PSMD2 (26S proteasome non-ATPase regulatory subunit 2), Cavia porcellus

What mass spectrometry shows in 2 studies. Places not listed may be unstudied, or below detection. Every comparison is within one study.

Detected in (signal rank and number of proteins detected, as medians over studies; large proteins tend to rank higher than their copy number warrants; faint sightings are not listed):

• retina	no. 430 of 6600 (1 study)
• choroid	no. 450 of 6700 (1 study)
• sclera	no. 510 of 6100 (1 study)
• cochlea	no. 540 of 1300 (1 study)